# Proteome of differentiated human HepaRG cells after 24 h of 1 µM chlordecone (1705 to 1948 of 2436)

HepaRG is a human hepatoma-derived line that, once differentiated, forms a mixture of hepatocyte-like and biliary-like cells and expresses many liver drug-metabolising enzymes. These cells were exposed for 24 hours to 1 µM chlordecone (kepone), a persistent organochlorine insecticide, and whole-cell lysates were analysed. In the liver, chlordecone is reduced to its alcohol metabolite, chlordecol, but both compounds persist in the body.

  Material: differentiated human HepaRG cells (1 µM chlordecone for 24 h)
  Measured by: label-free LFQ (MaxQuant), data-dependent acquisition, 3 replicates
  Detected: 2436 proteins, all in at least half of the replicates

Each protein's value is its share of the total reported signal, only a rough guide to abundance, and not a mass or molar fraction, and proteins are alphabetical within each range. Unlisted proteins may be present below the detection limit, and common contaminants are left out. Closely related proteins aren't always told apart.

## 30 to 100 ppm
  ABCB8 – Mitochondrial potassium channel ATP-binding subunit
  ABLIM1 – Actin-binding LIM protein 1
  ACAD8 – Isobutyryl-CoA dehydrogenase, mitochondrial
  ACSF3 – Malonate--CoA ligase ACSF3, mitochondrial
  ADSS2 – Adenylosuccinate synthetase isozyme 2
  ALDH18A1 – Delta-1-pyrroline-5-carboxylate synthase
  ANO6 – Anoctamin-6
  ANXA9 – Annexin A9
  AP2A2 – AP-2 complex subunit alpha-2
  ARSA – Arylsulfatase A
  ASAH1 – Acid ceramidase
  ATP2B4 – Plasma membrane calcium-transporting ATPase 4
  ATP6V1C1 – V-type proton ATPase subunit C 1
  BDH1 – D-beta-hydroxybutyrate dehydrogenase, mitochondrial
  BROX – BRO1 domain-containing protein BROX
  C8orf82 – UPF0598 protein C8orf82
  CARM1 – Histone-arginine methyltransferase CARM1
  CCAR1 – Cell division cycle and apoptosis regulator protein 1
  CCDC124 – Coiled-coil domain-containing protein 124
  CD151 – CD151 antigen
  CD2AP – CD2-associated protein
  CD70 – CD70 antigen
  CD9 – CD9 antigen
  CDH2 – Cadherin-2
  CELF1 – CUGBP Elav-like family member 1
  CHDH – Choline dehydrogenase, mitochondrial
  CHP1 – Calcineurin B homologous protein 1
  CIAO1 – Probable cytosolic iron-sulfur protein assembly protein CIAO1
  CKAP5 – Cytoskeleton-associated protein 5
  CKMT1A – Creatine kinase U-type, mitochondrial
  CLPB – Mitochondrial disaggregase
  CLPP – ATP-dependent Clp protease proteolytic subunit, mitochondrial
  CLPTM1L – Lipid scramblase CLPTM1L
  CLPX – ATP-dependent clpX-like chaperone, mitochondrial
  COPS5 – COP9 signalosome complex subunit 5
  COPS7A – COP9 signalosome complex subunit 7a
  CRKL – Crk-like protein
  CTBP1 – C-terminal-binding protein 1
  CTTN – Src substrate cortactin
  CUL4B – Cullin-4B
  CUTC – Copper homeostasis protein cutC homolog
  CYP2C8 – Cytochrome P450 2C8
  CYRIB – CYFIP-related Rac1 interactor B
  DBNL – Drebrin-like protein
  DCPS – m7GpppX diphosphatase
  DCTN3 – Dynactin subunit 3
  DCUN1D1 – DCN1-like protein 1
  DDX46 – Probable ATP-dependent RNA helicase DDX46
  DHX15 – ATP-dependent RNA helicase DHX15
  DLG1 – Disks large homolog 1
  DPM3 – Dolichol-phosphate mannosyltransferase subunit 3
  DRG1 – Developmentally-regulated GTP-binding protein 1
  DUT – Deoxyuridine 5'-triphosphate nucleotidohydrolase, mitochondrial
  DYNLT1 – Dynein light chain Tctex-type 1
  ECPAS – Proteasome adapter and scaffold protein ECM29
  EFTUD2 – 116 kDa U5 small nuclear ribonucleoprotein component
  EGFR – Epidermal growth factor receptor
  EIF2B2 – Translation initiation factor eIF2B subunit beta
  EIF4A3 – Eukaryotic initiation factor 4A-III
  EMC1 – ER membrane protein complex subunit 1
  EPB41L3 – Band 4.1-like protein 3
  ESYT2 – Extended synaptotagmin-2
  F11R – Junctional adhesion molecule A
  FAF2 – FAS-associated factor 2
  FAM114A1 – Protein NOXP20
  FAM3C – Protein FAM3C
  FARP1 – FERM, ARHGEF and pleckstrin domain-containing protein 1
  FAS – Tumor necrosis factor receptor superfamily member 6
  FDX1 – Adrenodoxin, mitochondrial
  FLOT2 – Flotillin-2
  FN3K – Fructosamine-3-kinase
  FUBP3 – Far upstream element-binding protein 3
  FUCA2 – Plasma alpha-L-fucosidase
  GBA1 – Lysosomal acid glucosylceramidase
  GBA3 – Cytosolic beta-glucosidase
  GBP1 – Guanylate-binding protein 1
  GCKR – Glucokinase regulatory protein
  GLS – Glutaminase kidney isoform, mitochondrial
  GNA11/GNA14 – Guanine nucleotide-binding protein subunit alpha-11
  GNAI1 – Guanine nucleotide-binding protein G(i) subunit alpha-1
  GNAI3 – Guanine nucleotide-binding protein G(i) subunit alpha-3
  GNE – Bifunctional UDP-N-acetylglucosamine 2-epimerase/N-acetylmannosamine kinase
  GNPDA1/GNPDA2 – Glucosamine-6-phosphate deaminase 1
  GON7 – EKC/KEOPS complex subunit GON7
  GORASP2 – Golgi reassembly-stacking protein 2
  GPC1 – Glypican-1
  GPHN – Gephyrin
  H4C1 – Histone H4
  HGS – Hepatocyte growth factor-regulated tyrosine kinase substrate
  HIGD2A – HIG1 domain family member 2A, mitochondrial
  HMGB3 – High mobility group protein B3
  HMOX2 – Heme oxygenase 2
  HNRNPA0 – Heterogeneous nuclear ribonucleoprotein A0
  HNRNPH3 – Heterogeneous nuclear ribonucleoprotein H3
  HPGD – 15-hydroxyprostaglandin dehydrogenase [NAD(+)]
  IDE – Insulin-degrading enzyme
  IGF2R – Cation-independent mannose-6-phosphate receptor
  IGSF8 – Immunoglobulin superfamily member 8
  IKBIP – Inhibitor of nuclear factor kappa-B kinase-interacting protein
  IPO4 – Importin-4
  IPO9 – Importin-9
  ITGAV – Integrin alpha-V
  ITGB5 – Integrin beta-5
  JPT2 – Jupiter microtubule associated homolog 2
  KDELR2 – ER lumen protein-retaining receptor 2
  KLC4 – Kinesin light chain 4
  KPNA1 – Importin subunit alpha-5
  KPNA4 – Importin subunit alpha-3
  LAMTOR4 – Ragulator complex protein LAMTOR4
  LBR – Delta(14)-sterol reductase LBR
  LPGAT1 – Acyl-CoA:lysophosphatidylglycerol acyltransferase 1
  MAGT1 – Dolichyl-diphosphooligosaccharide--protein glycosyltransferase subunit MAGT1
  MAN2B1 – Lysosomal alpha-mannosidase
  MAPK14 – Mitogen-activated protein kinase 14
  MARS2 – Methionine--tRNA ligase, mitochondrial
  MBOAT7 – Membrane-bound acylglycerophosphatidylinositol O-acyltransferase MBOAT7
  MCM3 – DNA replication licensing factor MCM3
  MEMO1 – Protein MEMO1
  MIA2 – Melanoma inhibitory activity protein 2
  MPV17 – Mitochondrial inner membrane protein Mpv17
  MRPL1 – Large ribosomal subunit protein uL1m
  MRPL13 – Large ribosomal subunit protein uL13m
  MRPL28 – Large ribosomal subunit protein bL28m
  MRPL39 – Large ribosomal subunit protein mL39
  MRPL4 – Large ribosomal subunit protein uL4m
  MRPL45 – Large ribosomal subunit protein mL45
  MRPL48 – Large ribosomal subunit protein mL48
  MRPL53 – Large ribosomal subunit protein mL53
  MRPS11 – Small ribosomal subunit protein uS11m
  MRPS15 – Small ribosomal subunit protein uS15m
  MRPS25 – Small ribosomal subunit protein mS25
  MT-ATP8 – ATP synthase F(0) complex subunit 8
  MT-ND4 – NADH-ubiquinone oxidoreductase chain 4
  MTFP1 – Mitochondrial fission process protein 1
  MYOF – Myoferlin
  NAA10 – N-alpha-acetyltransferase 10
  NAE1 – NEDD8-activating enzyme E1 regulatory subunit
  NAGA – Alpha-N-acetylgalactosaminidase
  NAGK – N-acetyl-D-glucosamine kinase
  NAXD – ATP-dependent (S)-NAD(P)H-hydrate dehydratase
  NCBP1 – Nuclear cap-binding protein subunit 1
  NCKAP1 – Nck-associated protein 1
  NCKAP1L – Nck-associated protein 1-like
  NCLN – BOS complex subunit NCLN
  NDUFA7 – NADH dehydrogenase [ubiquinone] 1 alpha subcomplex subunit 7
  NDUFAF3 – NADH dehydrogenase [ubiquinone] 1 alpha subcomplex assembly factor 3
  NFIC/NFIB/NFIX/… – Nuclear factor 1 C-type
  NFS1 – Cysteine desulfurase
  NIF3L1 – NIF3-like protein 1
  NPTN – Neuroplastin
  NT5C – 5'(3')-deoxyribonucleotidase, cytosolic type
  NT5C2 – Cytosolic purine 5'-nucleotidase
  NUDT19 – Acyl-coenzyme A diphosphatase NUDT19
  ODR4 – Protein odr-4 homolog
  OPLAH – 5-oxoprolinase
  OS9 – Protein OS-9
  OSGEP – tRNA N6-adenosine threonylcarbamoyltransferase
  OXSM – 3-oxoacyl-[acyl-carrier-protein] synthase, mitochondrial
  OXSR1 – Serine/threonine-protein kinase OSR1
  PAIP1 – Polyadenylate-binding protein-interacting protein 1
  PALS2 – Protein PALS2
  PAPSS1 – Bifunctional 3'-phosphoadenosine 5'-phosphosulfate synthase 1
  PBDC1 – Protein PBDC1
  PCNP – PEST proteolytic signal-containing nuclear protein
  PCYT1A – Choline-phosphate cytidylyltransferase A
  PDCD10 – Programmed cell death protein 10
  PDE12 – 2',5'-phosphodiesterase 12
  PDHX – Pyruvate dehydrogenase protein X component, mitochondrial
  PIK3AP1 – Phosphoinositide 3-kinase adapter protein 1
  PKLR – Pyruvate kinase PKLR
  PLOD3 – Multifunctional procollagen lysine hydroxylase and glycosyltransferase LH3
  PLXNB2 – Plexin-B2
  PNPT1 – Polyribonucleotide nucleotidyltransferase 1, mitochondrial
  PPCS – Phosphopantothenate--cysteine ligase
  PPME1 – Protein phosphatase methylesterase 1
  PPP2R5D – Serine/threonine-protein phosphatase 2A 56 kDa regulatory subunit delta isoform
  PREB – Guanine nucleotide-exchange factor SEC12
  PSMF1 – Proteasome inhibitor PI31 subunit
  PTER – N-acetyltaurine hydrolase
  PTPN1 – Tyrosine-protein phosphatase non-receptor type 1
  PTRH2 – Peptidyl-tRNA hydrolase 2, mitochondrial
  PURB – Transcriptional regulator protein Pur-beta
  PYM1 – Partner of Y14 and mago
  QNG1 – Queuosine 5'-phosphate N-glycosylase/hydrolase
  RAB32 – Ras-related protein Rab-32
  RAB35 – Ras-related protein Rab-35
  RAB8B – Ras-related protein Rab-8B
  RAP1GDS1 – Rap1 GTPase-GDP dissociation stimulator 1
  RCN2 – Reticulocalbin-2
  RDH5 – Retinol dehydrogenase 5
  RHOT2 – Mitochondrial Rho GTPase 2
  RPA1 – Replication protein A 70 kDa DNA-binding subunit
  RPA2 – Replication protein A 32 kDa subunit
  RTCA – RNA 3'-terminal phosphate cyclase
  RTN1 – Reticulon-1
  SART3 – Spliceosome associated factor 3, U4/U6 recycling protein
  SCARB1 – Scavenger receptor class B member 1
  SCO2 – Protein SCO2 homolog, mitochondrial
  SCRN2 – Secernin-2
  SDCBP – Syntenin-1
  SDR39U1 – Epimerase family protein SDR39U1
  SEC24A – Protein transport protein Sec24A
  SEC24D – Protein transport protein Sec24D
  SEPHS1 – Selenide, water dikinase 1
  SF3B1 – Splicing factor 3B subunit 1
  SF3B4 – Splicing factor 3B subunit 4
  SLC25A15 – Mitochondrial ornithine transporter 1
  SLC25A18 – Mitochondrial glutamate carrier 2
  SLC27A2 – Long-chain fatty acid transport protein 2
  SLC27A3 – Long-chain fatty acid transport protein 3
  SMAP – Small acidic protein
  SMIM20 – Small integral membrane protein 20
  SNRPA – U1 small nuclear ribonucleoprotein A
  SNRPB2 – U2 small nuclear ribonucleoprotein B''
  SRRT – Serrate RNA effector molecule homolog
  SRSF11 – Serine/arginine-rich splicing factor 11
  STAM – Signal transducing adapter molecule 1
  STK25/STK26 – Serine/threonine-protein kinase 25
  STX7 – Syntaxin-7
  STXBP3 – Syntaxin-binding protein 3
  SYAP1 – Synapse-associated protein 1
  TBC1D5 – TBC1 domain family member 5
  TBCB – Tubulin-folding cofactor B
  TCAF1 – TRPM8 channel-associated factor 1
  THNSL1 – Threonine synthase-like 1
  TIMP1 – Metalloproteinase inhibitor 1
  TMEM126A – Transmembrane protein 126A
  TMEM214 – Transmembrane protein 214
  TMX4 – Thioredoxin-related transmembrane protein 4
  TNS3 – Tensin-3
  TOMM5 – Mitochondrial import receptor subunit TOM5 homolog
  TOP1 – DNA topoisomerase 1
  TPD52 – Tumor protein D52
  TPR – Nucleoprotein TPR
  UBA6 – Ubiquitin-like modifier-activating enzyme 6
  UBE2H – Ubiquitin-conjugating enzyme E2 H
  UBQLN1 – Ubiquilin-1
  UBR4 – E3 ubiquitin-protein ligase UBR4
  UBXN1 – UBX domain-containing protein 1
  UNC45A – Protein unc-45 homolog A
  UPP1 – Uridine phosphorylase 1
  VKORC1L1 – Vitamin K epoxide reductase complex subunit 1-like protein 1
  VTA1 – Vacuolar protein sorting-associated protein VTA1 homolog
  ZC3HAV1 – Zinc finger CCCH-type antiviral protein 1